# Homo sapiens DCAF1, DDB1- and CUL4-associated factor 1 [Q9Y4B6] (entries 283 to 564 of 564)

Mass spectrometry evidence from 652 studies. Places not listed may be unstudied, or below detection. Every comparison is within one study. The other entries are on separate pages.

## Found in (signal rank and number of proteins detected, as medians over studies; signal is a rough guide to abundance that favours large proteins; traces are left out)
  MCF10A cells; rank 3600 of 7200 (5 studies, 1100 to 4200)
  HCT-15 cells; rank 3200 of 5900 (2 studies, 2100 to 4300)
  cerebral organoids; rank 3700 of 7500 (3 studies, 3100 to 4000)
  NCI-H292 cells; rank 3300 of 6000 (1 study)
  pluripotent stem cells; rank 3200 of 5600 (1 study)
  C-28/I2 cells; rank 2600 of 3800 (1 study)
  T24 cells; rank 3700 of 7700 (2 studies, 2800 to 4700)
  GSC456 glioblastoma stem cells; rank 3600 of 7000 (1 study)
  pancreas; rank 3400 of 6300 (2 studies, 3300 to 3500)
  WM239A cells; rank 3600 of 7200 (1 study)
  monocyte-derived macrophages; rank 3300 of 5900 (3 studies, 2200 to 3700)
  A549-ACE2 cells (Homo sapiens with Severe acute respiratory syndrome-related coronavirus); rank 3000 of 4800 (1 study)
  neural progenitor cells; rank 3700 of 7300 (3 studies, 2700 to 4000)
  22Rv1 cells; rank 3500 of 6700 (3 studies, 3200 to 4300)
  N/TERT keratinocytes; rank 3000 of 4700 (1 study)
  adrenal gland; rank 3600 of 6900 (2 studies, 2200 to 5000)
  DLD-1 cells; rank 3500 of 6600 (5 studies, 630 to 3800)
  hESC-derived organoids; rank 3700 of 7200 (1 study)
  Mono-Mac-6 cells; rank 3400 of 6000 (1 study)
  AML cells; rank 3300 of 5800 (4 studies, 2600 to 4000)
  HEL cells; rank 3200 of 5500 (1 study)
  OECM-1 cells; rank 3600 of 6700 (1 study)
  pluripotent stem cell-derived neurons; rank 2800 of 4100 (1 study)
  A549 cells; rank 3700 of 7300 (18 studies, middle half 3000 to 3800)
  PANC-1 cells; rank 3700 of 7200 (4 studies, 3100 to 5300)
  CD4+ T cells; rank 3900 of 7700 (2 studies, 2900 to 4800)
  SCaBER cells; rank 3200 of 5400 (1 study)
  LPS141 cells; rank 3600 of 6600 (1 study)
  A673 cells; rank 3400 of 5900 (2 studies, 3200 to 3600)
  TT cells; rank 4000 of 8100 (1 study)
  KM12SM cells; rank 3600 of 6700 (1 study)
  Hs 578T cells; rank 3300 of 5600 (2 studies, 3000 to 3700)
  metastatic pancreatic ductal adenocarcinoma tumor; rank 3700 of 7000 (1 study)
  THP-1 cells (Homo sapiens with Semliki Forest virus); rank 3100 of 4900 (1 study)
  osteoblasts; rank 3800 of 7100 (1 study)
  H460 cells; rank 3600 of 6500 (1 study)
  dermal microvascular endothelial cells; rank 3700 of 6700 (2 studies, 3200 to 4200)
  SKOV3-IP1 cells; rank 3600 of 6300 (1 study)
  liver; rank 3500 of 6000 (3 studies, 3300 to 3600)
  HFFF2 cells; rank 3700 of 6700 (1 study)
  NCI-H1975 cells; rank 4100 of 7900 (1 study)
  LS174T cells; rank 3100 of 4700 (2 studies, 2300 to 4000)
  differentiated neural progenitor cells; rank 3500 of 5900 (1 study)
  UT-7 cells; rank 3500 of 5900 (1 study)
  HFFF-TERT fibroblasts; rank 3800 of 6900 (2 studies, 3500 to 4200)
  KM12C cells; rank 3800 of 6800 (1 study)
  BT-549 cells; rank 3600 of 5900 (2 studies, 2800 to 4300)
  MRC-5 cells (Homo sapiens with Simian adenovirus Y25 with Severe acute respiratory syndrome coronavirus 2); rank 3600 of 5900 (1 study)
  valve interstitial cells; rank 4000 of 7600 (1 study)
  mobilized peripheral blood CD34+ cells; rank 4300 of 8300 (1 study)
  OV81.2 cells; rank 4000 of 7200 (1 study)
  MV4-11 cells; rank 3900 of 7000 (4 studies, 2800 to 4200)
  AC16 cells; rank 3800 of 6500 (2 studies, 3500 to 4100)
  iPSC-derived cardiomyocytes; rank 5000 of 11000 (1 study)
  HFFF-TERT fibroblasts (Homo sapiens with Vaccinia virus); rank 3900 of 6900 (2 studies, 3600 to 4300)
  HUVEC-CS cells; rank 3600 of 5900 (1 study)
  MRC-5 cells; rank 3600 of 5900 (1 study)
  EBC-1 cells; rank 4000 of 7100 (1 study)
  H1299 cells; rank 4100 of 7500 (2 studies, 4000 to 4200)
  iPSC-derived astrocytes (Homo sapiens with JC polyomavirus); rank 4100 of 7600 (1 study)
  HMC3 cells; rank 4300 of 8100 (2 studies, 3400 to 5200)
  lentoid bodies; rank 4500 of 8700 (1 study)
  patient-derived tumoroids; rank 3900 of 6600 (1 study)
  NCI-H2030 cells; rank 4300 of 7900 (1 study)
  colon; rank 3600 of 5600 (2 studies, 2800 to 4400)
  esophagus; rank 3700 of 5900 (2 studies, 3500 to 4000)
  Ishikawa cells; rank 4000 of 6800 (1 study)
  EA.hy926 cells; rank 4300 of 7900 (2 studies, 4000 to 4600)
  lung adenocarcinoma cells; rank 4100 of 7100 (2 studies, 2800 to 5500)
  tumor; rank 3900 of 6200 (1 study)
  DU145 cells; rank 3800 of 6200 (2 studies, 3500 to 4200)
  iPSC-derived myoblasts; rank 3700 of 5700 (1 study)
  foreskin fibroblasts; rank 4200 of 7200 (1 study)
  soleus muscle; rank 3700 of 5800 (1 study)
  peripheral blood leukemia cells; rank 3700 of 5600 (3 studies, 2400 to 3800)
  peripheral blood AML blasts; rank 3700 of 5500 (1 study)
  retinal pigment epithelium; rank 4200 of 7100 (1 study)
  ovarian tumor; rank 4300 of 7300 (3 studies, 3200 to 5300)
  iPSC-derived cardiac cells; rank 4100 of 6800 (1 study)
  choroid plexus organoids; rank 4000 of 6300 (1 study)
  tumor pericytes; rank 3700 of 5600 (1 study)
  IGROV1 cells; rank 3600 of 5200 (1 study)
  iPSC-derived dopaminergic neurons; rank 4700 of 8800 (1 study)
  SW1990 cells; rank 4200 of 7000 (1 study)
  liver spheroids; rank 3900 of 5900 (1 study)
  astrocytes (Homo sapiens with Human immunodeficiency virus 1 with Severe acute respiratory syndrome coronavirus 2); rank 3800 of 5600 (1 study)
  A2780 cells; rank 4500 of 7600 (2 studies, 4000 to 4900)
  VL-17A cells; rank 4000 of 6100 (1 study)
  leukemic stem/progenitor cells; rank 4600 of 7800 (1 study)
  DKFZ-BT66 cells; rank 3900 of 5700 (1 study)
  cardiac organoids; rank 4300 of 6600 (1 study)
  Ewing sarcoma cells; rank 4500 of 7300 (1 study)
  SK-N-BE(2) cells; rank 4600 of 7600 (1 study)
  liver metastasis; rank 4400 of 7000 (1 study)
  placenta barrier model; rank 4500 of 7200 (1 study)
  DAOY cells; rank 4500 of 7000 (1 study)
  prostate cancer organoids; rank 4500 of 7100 (1 study)
  organotypic epidermis; rank 4400 of 6700 (1 study)
  H441 cells; rank 4700 of 7700 (2 studies, 4600 to 4800)
  jejunal enteroids; rank 4400 of 6700 (1 study)
  2-cell embryo; rank 4300 of 6100 (1 study)
  breast; rank 4400 of 6600 (2 studies, 3900 to 5000)
  MFM223 and MDA-MB-231 cells; rank 4600 of 6900 (1 study)
  prefrontal cortex; rank 5100 of 8500 (1 study)
  kidney cortex; rank 4300 of 6200 (1 study)
  articular chondrocytes; rank 4700 of 7200 (1 study)
  kidney; rank 4400 of 6400 (1 study)
  exocrine pancreas; rank 4600 of 6700 (1 study)
  head and neck squamous cell carcinoma tumor; rank 5400 of 9200 (1 study)
  prostate cancer cells; rank 5500 of 9600 (1 study)
  HMy2.C1R cells; rank 5000 of 7700 (1 study)
  HUVEC; rank 5900 of 8500 (3 studies, 4200 to 5900)

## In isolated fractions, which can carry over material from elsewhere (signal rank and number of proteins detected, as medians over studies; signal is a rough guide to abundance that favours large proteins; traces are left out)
  brain microvascular endothelial cells, extracellular vesicles; rank 610 of 2900 (1 study)
  Huh7 cells, cytoplasm; rank 980 of 5700 (1 study)
  AMO-1 cells, cell surface; rank 930 of 3300 (2 studies, 890 to 970)
  PC-3 cells, membranes; rank 1200 of 4600 (1 study)
  fibroblasts, nucleus (Homo sapiens with Murine respirovirus); rank 1400 of 6600 (1 study)
  fibroblasts, nucleus; rank 1500 of 6600 (1 study)
  rhabdomyosarcoma cells, membranes; rank 1300 of 4500 (1 study)
  HEK293T cells, microsomes; rank 1600 of 6400 (1 study)

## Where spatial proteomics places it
  cytosol; U2OS cells, HEK293 cells, A549 cells
  nucleus; NCI-H1975 cells, NCI-H2009 cells, NCI-H727 cells

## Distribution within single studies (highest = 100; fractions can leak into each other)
  embryoid bodies 100, embryonic stem cells 83, foreskin fibroblasts 57
  SD-1 cells 100, NB4 cells 85, KG-1 cells 84, KG-1a cells 75, down to MM1 cells 26
  KYSE-270 cells 100, SU.86.86 cells 68, COR-L24 cells 40, TT cells 20
  induced pluripotent stem cells 100, HUVEC 35, iPSC-derived endothelial cells 24
  HEK293T cells 100, Jurkat cells 70, CAL-33 cells 53, SK-N-AS cells 45
  HCT116 cells 100, U2OS cells 74, HEK293T cells 64, RPE1 cells 26
  HuH-1 cells 100, HepG2 cells 96, HuH-6 cells 73, HLE cells 53, down to SNU-387 cells 17
  SK-MEL-147 cells 100, SK-MEL-2 cells 84, LPS141 cells 83, BLM cells 80, down to NCI-H2030 cells 45
  HPAC cells 100, MIA PaCa-2 cells 80, AsPC-1 cells 65, Panc 10.05 cells 51, down to SW1990 cells 20

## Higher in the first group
  human 22Rv1 prostate cancer cells vs human RWPE-1 benign prostate epithelial cells | 22Rv1 prostate cancer cells vs benign RWPE-1 cells, both in MEM | 1.7-fold (n=3)
  human ASC/TERT1 adipose-derived mesenchymal stem cells carrying an empty vector | osteogenic induction for 14 days vs growth medium (day 0), mock control cells | 1.7-fold (n=3)
  primary B cells isolated from human peripheral blood and cultured | EBV infection (2 days) vs uninfected | 1.5-fold (n=3)
  human cerebral organoids derived from stem cells | day 43 vs day 0 of differentiation | 1.4-fold (n=4)
  primary chronic lymphocytic leukemia B cells from peripheral blood of patients, cultured ex vivo | 96 h after BCR stimulation vs before stimulation | 3.7-fold (n=6)
  adipocytes differentiated in culture from stromal vascular fraction cells of human subcutaneous adipose tissue | rosiglitazone vs solvent control | 2.1-fold (n=7)
  crude chromatin fraction of human HEK293 cells | heat shock vs control | 2.2-fold (n=3)
  crude chromatin fraction of human HEK293 cells | heat shock followed by recovery vs control | 2-fold (n=3)
  human HEK293 Flp-In T-REx cells | ATP5MG-tFT expression vs no fusion protein | quantified only in ATP5MG-tFT (n=4)
  human HEK293T cells | MLN4924 vs DMSO in complete medium | 2-fold (n=4)
  human HEK293T cells | MLN4924 vs DMSO in cysteine-free medium | 2.1-fold (n=4)
  human Huh7.5 hepatoma cells transduced with lentivirus | Zika virus infection vs mock, in empty-vector control cells | 1.8-fold (n=4)
  H9 human embryonic stem cells differentiating into induced neurons by NGN2 induction | day 4 vs day 0 of neuronal differentiation | 1.3-fold (n=2)
  H9 human embryonic stem cells differentiating into induced neurons by NGN2 induction | day 6 vs day 0 of neuronal differentiation | 1.4-fold (n=2)
  human induced pluripotent stem cells 201B7 vs human dermal fibroblasts HDF1388 in culture | iPSC 201B7 vs parental dermal fibroblasts | 2.4-fold (n=3)
  human K562 cells | 10-fold excess cysteine vs complete medium (24 h) | 1.8-fold (n=4)
  immortalized human KM155C25 skeletal muscle satellite cells | differentiation day 3 (72 h) vs proliferating myoblasts (day -1) | 1.3-fold (n=3)
  immortalized human KM155C25 skeletal muscle satellite cells | differentiation day 4 (96 h) vs proliferating myoblasts (day -1) | 1.5-fold (n=3)
  liver tissue from patients with hepatocellular carcinoma | hepatocellular carcinoma tumor vs adjacent non-tumor tissue | 1.8-fold (n=124)
  human PC3 prostate cancer cells vs human RWPE-1 benign prostate epithelial cells | PC3 prostate cancer cells vs benign RWPE-1 cells, both in MEM | 2-fold (n=3)

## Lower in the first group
  human 1BR3-hTERT immortalized fibroblasts | 6 Gy irradiation (48 h) vs untreated, in PBRM1 knockout cells | 1.7-fold (n=2)
  human A549 lung adenocarcinoma cells pre-treated with interferon alpha | RTCB knockout vs non-targeting control, both pre-treated with interferon alpha | 2.7-fold (n=4)
  human A549 lung adenocarcinoma cells | dexamethasone (1 µM, 48 h) vs untreated | 1.6-fold (n=4)
  10-week cortical organoids differentiated from human induced pluripotent stem cells vs human induced pluripotent stem cells (UCLiOO017-A-1 line) | cortical organoids (BrainPhys medium) vs undifferentiated iPSCs | 1.7-fold (n=3)
  human cultured cell line | 17-AAG vs DMSO, in wild-type cells | 3-fold (n=3)
  cultured human cells | covalent PIN1 inhibitor CL41 vs DMSO | 1.4-fold (n=2)
  cultured human cells | covalent PIN1 inhibitor CL71 vs DMSO | 1.3-fold (n=2)
  cultured human cells | FBL knockdown vs scrambled control, 48 h | 1.4-fold (n=3)
  embryoid bodies differentiated from human HS980 embryonic stem cells vs human HS980 embryonic stem cells | embryoid body differentiation vs undifferentiated stem cells | 1.3-fold (n=3)
  patient-derived GNS166 glioma stem cells cultured as adherent neural stem cell cultures | 5 µM FRB44 vs untreated | 1.5-fold (n=4)
  patient-derived GNS166 glioma stem cells cultured as adherent neural stem cell cultures | 5 µM FRB56 vs untreated | 1.6-fold (n=4)
  human GSC456 glioblastoma stem cells | YRDC knockdown vs control knockdown, both in high threonine medium | 1.4-fold (n=4)
  human HEK-293 cells with a doxycycline-inducible GFP-TDP-43 wild type transgene | doxycycline induction of GFP-TDP-43 wild type vs uninduced | 1.5-fold (n=4)
  human HL-60 acute myeloid leukemia cells | venetoclax-azacitidine resistant subline vs parental | 1.8-fold (n=4)
  human HMC3 microglial cells | narciclasine (24 h) vs DMSO | 2.3-fold (n=3)
  human HMC3 microglial cells | Torin2 (24 h) vs DMSO | 1.6-fold (n=3)
  human HT-1080 fibrosarcoma cells | miR-940 overexpression vs control pre-miR transfection | 2.5-fold (n=4)
  human HT-1080 cells | PSTK knockout vs wild type, both treated with BSO | 2.3-fold (n=5)
  human imBMEP-A immortalized bone marrow erythroid progenitor cells | day 7 vs day 0 of differentiation | 3.2-fold (n=8)
  proliferative early-passage human IMR90 lung fibroblasts | DMAG-17 (3 days) vs untreated | 2.5-fold (n=3)
  induced hepatocytes differentiated from human iPSCs in culture vs human induced pluripotent stem cells | induced hepatocytes vs iPSCs, both control | 1.9-fold (n=5)
  day-12 induced neurons derived from human H9 embryonic stem cells | ATG12 knockout vs wild type | 1.4-fold (n=3)
  human iPSC-derived cells carrying doxycycline-inducible NGN2, cultured feeder-free | day 7 of neuronal induction vs undifferentiated iPSCs | 1.8-fold (n=3)
  human iPSC-derived cells carrying doxycycline-inducible NGN2, cultured feeder-free | day 14 of neuronal induction vs undifferentiated iPSCs | 1.7-fold (n=3)
  human iPSC-derived cardiomyocytes | day 60 vs day 5 of maturation, wild type | 8-fold (n=3)
  human iPSC-derived cardiomyocytes | day 60 vs day 5 of maturation, cTnC D65A mutant | quantified only in D65A day 5 (n=3)
  human iPSC-derived endothelial cells vs human induced pluripotent stem cells | iPSC-derived endothelial cells (day 21) vs undifferentiated iPSCs | 3.9-fold (n=3)
  human induced pluripotent stem cells differentiated into keratinocytes in culture | day 17 of differentiation vs day 0 | 1.7-fold (n=5)
  human KOLF2.1J iPSCs differentiated into neurons in culture | day 7 of neuronal differentiation vs undifferentiated iPSCs | 1.7-fold (n=5)
  human KOLF2.1J iPSCs differentiated into neurons in culture | day 10 of neuronal differentiation vs undifferentiated iPSCs | 2.1-fold (n=5)
  human KOLF2.1J iPSCs differentiated into neurons in culture | day 14 of neuronal differentiation vs undifferentiated iPSCs | 2.7-fold (n=5)
  human KOLF2.1J iPSCs differentiated into neurons in culture | day 21 of neuronal differentiation vs undifferentiated iPSCs | 3.6-fold (n=5)
  human KOLF2.1J iPSCs differentiated into neurons in culture | day 28 of neuronal differentiation vs undifferentiated iPSCs | 3.9-fold (n=5)
  human NGN3-inducible iPSC-derived neurons (NGN3m line) differentiated in culture | day 5 vs day 0 of doxycycline-induced NGN3 differentiation | 1.6-fold (n=3)
  human NGN3-inducible iPSC-derived neurons (NGN3m line) differentiated in culture | day 5 vs day 3 of doxycycline-induced NGN3 differentiation | 1.8-fold (n=3)
  human Ff-I01 iPSCs differentiated into hepatocyte-like cells in 2D culture | day 4 of differentiation vs day 0 iPSCs | 1.9-fold (n=2)
  human Ff-I01 iPSCs differentiated into hepatocyte-like cells in 2D culture | day 7 of differentiation vs day 0 iPSCs | 2.2-fold (n=3)
  human Ff-I01 iPSCs differentiated into hepatocyte-like cells in 2D culture | day 9 of differentiation vs day 0 iPSCs | 1.7-fold (n=3)
  human Ff-I01 iPSCs differentiated into hepatocyte-like cells in 2D culture | day 11 of differentiation vs day 0 iPSCs | 1.9-fold (n=3); this study has 3 more such comparisons
  human MCF10A cells | TGF-β1 (10 days) vs untreated | 1.7-fold (n=2)
  human MCF7 breast cancer cells | STARD7 shRNA knockdown vs control shRNA | 2.2-fold (n=3)
  human MCF7 breast cancer cells | long-term estrogen-deprived (LTED) cells in their own estrogen-free medium vs parental cells in normal medium | 1.6-fold (n=3)
  human MDA-MB-231 breast cancer cells | palbociclib (7 days) vs DMSO, in serum-containing medium | 2.1-fold (n=2)
  human MDA-MB-231 breast cancer cells | palbociclib (7 days) vs DMSO, serum-free medium for the last 24 h | 1.9-fold (n=3)
  human OV81.2 ovarian cancer cells | wheldone (1 µM, 24 h) vs DMSO | 1.5-fold (n=3)
  human PANC-1 pancreatic cancer cells | RMC-7977 (168 h) vs DMSO | 2.2-fold (n=3)
  human ReNcell neural stem cells differentiated into neurons | day 3 vs day 0 of neuronal induction, 2D culture | 1.8-fold (n=2)
  human ReNcell neural stem cells differentiated into neurons | day 8 vs day 0 of neuronal induction, 2D culture | 1.9-fold (n=2)
  human ReNcell neural stem cells differentiated into neurons | day 18 vs day 0 of neuronal induction, 2D culture | 1.9-fold (n=2)
  human SH-SY5Y neuroblastoma cells | retinoic acid (7 days) vs vehicle | quantified only in vehicle 7 d (n=3)
  human SH-SY5Y neuroblastoma cells | FT671 vs DMSO, undifferentiated | 2.4-fold (n=3)
  human SH-SY5Y neuroblastoma cells | differentiation for 10 days vs undifferentiated, wild type | 1.7-fold (n=3)
  human U251 glioblastoma cells under continuous temozolomide treatment | temozolomide for 6 days vs untreated | 1.6-fold (n=5)
  human U937 promonocytic cells | DON vs untreated | 1.5-fold (n=3)
  human U937 promonocytic cells | DON plus prostratin vs untreated | 1.6-fold (n=3)

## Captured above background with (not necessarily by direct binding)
  immunoprecipitates from human chronic lymphocytic leukemia cells vs immunoprecipitates from human B-cell lysates | TCL1A antibody pull-down vs IgG isotype control | quantified only in CLL TCL1A IP (n=3)
  anti-V5 pull-downs from human COV318 ovarian cancer cells | V5-CT45 pull-down vs V5 alone | quantified only in COV318 V5-CT45 (n=3)
  streptavidin pull-downs of biotinylated proteins from human cells with doxycycline-inducible TurboID fusions | RAF1 catalytic domain-TurboID vs GFP-TurboID, both in full medium | 2.5-fold (n=3)
  streptavidin pull-downs of biotinylated proteins from human cells with doxycycline-inducible TurboID fusions | RAF1 catalytic domain-TurboID vs GFP-TurboID, both serum starved for 20 h | 2.2-fold (n=3)
  anti-HA pull-downs from human cultured cells arrested in mitosis with nocodazole and treated with BI-2536 | PLK1-3HA pull-down vs control pull-down | 7.4-fold (n=6)
  chromatin immunoprecipitates from doxycycline-induced human H9-TCF7L1 embryonic stem cells | anti-FLAG (FLAG-TCF7L1) pull-down vs IgG control | quantified only in FLAG-TCF7L1 (n=3)
  anti-FLAG pull-downs from human HEK293 cells stably expressing FLAG-HA-tagged proteins | KAT6A wild-type pull-down vs GFP alone | quantified only in KAT6A wild-type (n=2)
  anti-FLAG pull-downs from human HEK293 cells stably expressing FLAG-HA-tagged proteins | KAT6A WH1 KQ-AA mutant pull-down vs GFP alone | quantified only in KAT6A WH1 mutant (n=3)
  GFP-Trap pull-downs from nuclear-enriched extracts of human HEK293 Flp-In T-REx cells | eGFP-FAN1 pull-down vs parental cells without GFP-FAN1 | quantified only in eGFP-FAN1 bait (n=4)
  anti-HA pull-downs from human HEK293 cells | CPOX-HA pull-down vs mock | quantified only in CPOX-HA (n=4)
  endogenous immunopurifications from human HEK293A cells | YAP1 antibody IP in parental cells vs YAP1 antibody IP in YAP1 knockout cells | 2.4-fold (n=3)
  Strep affinity pull-downs from human HEK293T cells | TwinStrep-AMPK alpha1 pull-down vs vector control pull-down | 17-fold (n=3)
  Strep-Tactin pull-downs from human HEK293T cell lysate | H1.2 pull-down vs empty beads | 5000-fold (n=3)
  Strep-Tactin pull-downs from human HEK293T cell lysate | ubiquitin pull-down vs empty beads | 57-fold (n=3)
  Strep-tag pull-downs from human HEK293T cell lysate with recombinant H1.2 bait vs Strep-tag pull-downs from human HEK293T cell lysate with no bait protein | H1.2 pull-down vs beads only | 650-fold (n=3)
  Strep-Tactin pull-downs from human HEK293T whole cell extract | Strep-tagged ubiquitin pull-down vs empty beads | 94-fold (n=3)
  anti-GFP chromatin pull-downs from human HEK293T cells with doxycycline-induced GFP-tagged protein | ZBTB11-GFP pull-down vs GFP alone | quantified only in ZBTB11-GFP (n=2)
  anti-FLAG pull-downs from human HEK293T cells transiently transfected with 3xFLAG constructs | 3xFLAG-DIDO1 pull-down vs empty vector | quantified only in DIDO1 (n=3)
  anti-FLAG pull-downs from human HEK293T cells transiently transfected with 3xFLAG constructs | 3xFLAG-DIDO2 pull-down vs empty vector | quantified only in DIDO2 (n=3)
  anti-FLAG pull-downs from human HEK293T cells transiently transfected with 3xFLAG constructs | 3xFLAG-DIDO3 pull-down vs empty vector | quantified only in DIDO3 (n=3)
  anti-FLAG pull-downs from human HEK293T cells transfected with N-terminal Strep-Flag-tagged constructs | CEP70 CC1-2 fragment pull-down vs RAF1 control pull-down | 350-fold (n=6)
  anti-GFP pull-downs from human HEK293T cells | GFP-PP1-NIPP1 pull-down vs GFP alone | quantified only in GFP-PP1-NIPP1 (n=3)
  streptavidin pull-downs of biotinylated proteins from live human HEK293T cells expressing APEX2 constructs | APEX2-lamin A fusion vs free APEX2 | 3.8-fold (n=4)
  native mononucleosome chromatin immunoprecipitates from human HEK293T cells | VPS72 antibody IP vs GFP antibody IP | 13-fold (n=2)
  immunoprecipitates from human JJN3 myeloma cells | anti-DCAF1 pull-down vs IgG pull-down, VPR08 (150)-treated cells | 100-fold (n=3)
  anti-GFP pull-downs from human MCF-7 cells expressing doxycycline-induced GFP-tagged proteins | GFP-LC3B pull-down vs GFP-3xFLAG alone | quantified only in LC3B (n=4)
  anti-V5 pull-downs from human OVCAR5 ovarian cancer cells | V5-CT45 pull-down vs V5 alone | quantified only in OVCAR5 V5-CT45 (n=3)
  streptavidin pull-downs of biotinylated proteins from human RPE1 cells stably expressing mCherry-p62 | miniTurbo-mCherry-p62 proximity labelling vs mCherry-p62 without miniTurbo | 3.4-fold (n=4)
  streptavidin pull-downs from human RPMI8226 cells expressing TurboID-CSN5 | TurboID-CSN5 with biotin vs without biotin | 3.2-fold (n=3)
  anti-Flag pull-downs from human SW620 colorectal cancer cells | SLAP-Flag pull-down vs control pull-down | 4.2-fold (n=3)
  anti-GFP nanobody pull-downs from nuclear extracts of human U2OS cells | YFP-PML pull-down vs wild-type control pull-down, both untreated | 2.1-fold (n=4)
  anti-FLAG pull-downs from human U2OS cells overexpressing N-terminally FLAG-tagged constructs | FLAG-MRG15 wild type pull-down vs empty vector, no UV | 8.8-fold (n=2)
  anti-RPA70 immunoprecipitates from FACS-sorted G1-phase human U-2 OS FUCCI cells vs anti-IgG control immunoprecipitates from FACS-sorted G1-phase human U-2 OS FUCCI cells | RPA70 pull-down vs IgG control | quantified only in RPA70 IP (n=4)
  RIME chromatin pull-downs from human VCaP cells | SUMO2/3 pull-down vs IgG control pull-down, vehicle-treated | quantified only in SUMO DMSO vehicle (n=3)

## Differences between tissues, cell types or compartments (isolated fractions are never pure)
  Homo sapiens | cancer-associated fibroblasts vs cancer cell lines | 2.1-fold lower (n=3)
  Homo sapiens | fibroblasts vs iPSCs | 1.7-fold lower (n=3)
  Homo sapiens | foreskin fibroblasts vs H9 embryonic stem cells | 1.4-fold lower (n=3)
  Homo sapiens | foreskin fibroblasts vs HS980 embryonic stem cells | 1.5-fold lower (n=3)
  Homo sapiens HEK293F cells | nuclear fraction vs cytoplasmic fraction | 2.2-fold higher (n=4)
  Homo sapiens | hepatic stellate cells vs hepatocytes | 3.8-fold lower (n=3)
  Homo sapiens | HepG2 cells vs PH5CH hepatocytes | 2.7-fold higher (n=3)
  Homo sapiens | HUVECs vs iPSCs | 2.8-fold lower (n=3)
  Homo sapiens | hiPS cells vs HEK293 cells, both carrying inducible KRAB-dCas9 | 3-fold lower (n=3)
  sorted cells of the IDH1-mutant astrocytoma-derived line LGG275 after growth factor withdrawal | CD44-negative GLAST-negative oligodendrocyte-like cells vs CD44-positive GLAST-positive astrocyte-like cells | 2.4-fold higher (n=3)
  Homo sapiens | liver sinusoidal endothelial cells vs hepatocytes | 5.1-fold lower (n=3)
  human neural stem cells | nucleus vs cytosol | 1.9-fold lower (n=4)
  Homo sapiens | RKO cells vs iPSCs | 1.5-fold higher (n=3)

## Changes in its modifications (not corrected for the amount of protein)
  K265 acetylation (Q9Y4B6): human HAP1 cells | MS-275 (3 µM, 24 h) vs untreated | 1.3-fold higher (n=3)
  S1000 phosphorylation (Q9Y4B6): human OVCAR5 ovarian cancer cells | cisplatin for 24 h vs untreated, V5 control cells | 2.1-fold lower (n=4)
  S1000 phosphorylation (Q9Y4B6): human OVCAR5 ovarian cancer cells | cisplatin for 24 h vs untreated, V5-CT45 cells | 3.4-fold lower (n=4)
  S1000 phosphorylation (Q9Y4B6): differentiated human SGBS adipocytes at day 12 | 2 µM rosiglitazone vs solvent control | 4.7-fold higher (n=4)
  S197 phosphorylation (Q9Y4B6): human MCF-7 breast cancer cells | FGF4 (1 h) vs untreated | 1.9-fold higher (n=3)
  S197 phosphorylation (Q9Y4B6): human MDA-MB-231 breast cancer cells | 500 nM HSND80 (24 h) vs DMSO | 1.6-fold lower (n=4)
  S251 phosphorylation (Q9Y4B6): human BL-2 Burkitt lymphoma cells | 30 min anti-IgM stimulation vs unstimulated, both with DMSO solvent | 2.2-fold lower (n=2)
  S251 phosphorylation (Q9Y4B6): human BL-2 Burkitt lymphoma cells | rapamycin vs DMSO, both with anti-IgM | 1.7-fold higher (n=2)
  S255 phosphorylation (Q9Y4B6): human BL-2 Burkitt lymphoma cells | 30 min anti-IgM stimulation vs unstimulated, both with DMSO solvent | 1.7-fold lower (n=2)
  S255 phosphorylation (Q9Y4B6): human PANC-1 pancreatic carcinoma cells | vvDD-IL2 vaccinia virus infection vs mock | 2-fold lower (n=4)
  S255 phosphorylation (Q9Y4B6): differentiated human SGBS adipocytes at day 12 | 2 µM rosiglitazone vs solvent control | 6-fold lower (n=4)
  S255 phosphorylation (Q9Y4B6): differentiated human SGBS adipocytes at day 12 vs human SGBS preadipocytes | differentiated adipocytes (solvent) vs preadipocytes | quantified only in solvent (n=4)
  S289 phosphorylation (Q9Y4B6): human HaCaT cells | 10% serum (10 min) vs untreated | 10-fold higher (n=4)
  S290 phosphorylation (Q9Y4B6): human BL-2 Burkitt lymphoma cells | 30 min anti-IgM stimulation vs unstimulated, both with DMSO solvent | 1.4-fold higher (n=2)
  S828 phosphorylation (Q9Y4B6): human DLD-1 cells | 10% serum (10 min) vs untreated | 1.8-fold lower (n=4)
  S895 phosphorylation (Q9Y4B6): human SW-480 colorectal adenocarcinoma cells | LB-100 (4 µM, 12 h) vs untreated | 2-fold higher (n=4)
  S965 phosphorylation (Q9Y4B6): human BL-2 Burkitt lymphoma cells | 30 min anti-IgM stimulation vs unstimulated, both with DMSO solvent | 2.3-fold lower (n=2)
  S979 phosphorylation (Q9Y4B6): human BL-2 Burkitt lymphoma cells | 30 min anti-IgM stimulation vs unstimulated, both with DMSO solvent | 1.6-fold higher (n=2)
  S979 phosphorylation (Q9Y4B6): human BT-474 cells | 10% serum (10 min) vs untreated | 1.7-fold higher (n=4)
  S979 phosphorylation (Q9Y4B6): human cardiac myocytes (HCM) in culture | 10% serum (10 min) vs untreated | 2.3-fold higher (n=4)
  S979 phosphorylation (Q9Y4B6): human DLD-1 cells | 10% serum (10 min) vs untreated | 6.1-fold higher (n=4)
  S979 phosphorylation (Q9Y4B6): human HaCaT cells | 10% serum (10 min) vs untreated | 3.9-fold higher (n=4)
  S979 phosphorylation (Q9Y4B6): human HCT116 cells | Salmonella infection (30 min) vs uninfected | 3.4-fold higher (n=3)
  S979 phosphorylation (Q9Y4B6): human HCT116 cells | Salmonella infection for 2 h vs 30 min | 3.1-fold lower (n=3)
  S979 phosphorylation (Q9Y4B6): human ML-1 cells | 10% serum (10 min) vs untreated | 5.1-fold higher (n=4)
  S979 phosphorylation (Q9Y4B6): CMAS knockout THP-1 macrophages stimulated with LPS | lipid-tethered Siglec-9 glycopolypeptide vs vehicle, both with LPS for 5 min | 1.6-fold higher (n=3)
  S987 phosphorylation (Q9Y4B6): human DLD-1 cells | 10% serum (10 min) vs untreated | 2.2-fold lower (n=4)
  T706 phosphorylation (Q9Y4B6): human BL-2 Burkitt lymphoma cells | 30 min anti-IgM stimulation vs unstimulated, both with DMSO solvent | 1.6-fold lower (n=2)
  T706 phosphorylation (Q9Y4B6): human MIA PaCa-2 pancreatic cancer cells | MRTX1257 (24 h) vs DMSO | 2.4-fold lower (n=4)